Rattus norvegicus Mov10 (RNA helicase) [D3ZUC2]

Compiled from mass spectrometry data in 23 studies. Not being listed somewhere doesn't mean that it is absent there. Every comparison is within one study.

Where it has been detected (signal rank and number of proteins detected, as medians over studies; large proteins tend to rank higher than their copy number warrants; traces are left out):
- ovary | rank 610 of 2400 (1 study)
- neurointermediate lobe of pituitary | rank 1300 of 7400 (2 studies, 1200 to 1300)
- Sertoli cells | rank 1300 of 4400 (1 study)
- heart primordium | rank 2000 of 7200 (1 study)
- R28 cells | rank 1600 of 4200 (1 study)
- primitive heart tube | rank 2400 of 7100 (1 study)
- liver | rank 2000 of 4100 (4 studies, 1400 to 2200)
- astrocytes | rank 2000 of 3700 (1 study)
- kidney tubules | rank 2800 of 5900 (1 study)
- kidney | rank 3200 of 7300 (3 studies, 1700 to 3400)
- RCS cells | rank 2300 of 3400 (1 study)
- INS-1 cells | rank 3100 of 5000 (1 study)
- glomerulus | rank 3800 of 6200 (1 study)
- cultured neuronal cells | rank 3800 of 6300 (1 study)
- NR8383 cells | rank 3900 of 6000 (1 study)
- INS-1E cells | rank 5500 of 10000 (1 study)

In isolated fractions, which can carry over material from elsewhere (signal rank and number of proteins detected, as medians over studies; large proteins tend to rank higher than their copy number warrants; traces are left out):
- L6 myoblasts, membranes | rank 590 of 6200 (1 study)
- liver, microsomes | rank 960 of 5400 (1 study)

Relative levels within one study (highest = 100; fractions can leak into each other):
- fractions of INS-1E cells: nucleus 100, cytoplasm 52, whole 50, membranes 36

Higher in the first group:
- angiotumoroids of primary rat breast tumor cells co-cultured with adipose-derived microvascular fragments in low-attachment culture vs spheroids of primary rat breast tumor cells grown in low-attachment culture | angiotumoroid (tumor cells plus microvascular fragments) vs tumor cell spheroid | 1.8x (n=4)
- neonatal rat ventricular myocytes in culture | Tbx18 transduction vs GFP transduction | 2.2x (n=5)

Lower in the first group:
- membrane-enriched fraction of rat L6 myoblast cell line differentiated into myotubes | 3 days of differentiation vs undifferentiated myoblasts | 2.1x (n=3)
- membrane-enriched fraction of rat L6 myoblast cell line differentiated into myotubes | 7-day myotubes vs undifferentiated myoblasts | 3.1x (n=3)

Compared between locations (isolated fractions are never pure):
- Rattus norvegicus INS-1E cells | membrane fraction vs total lysate | 1.6x lower (n=3)
- Rattus norvegicus INS-1E cells | nucleus vs total lysate | 1.9x higher (n=3)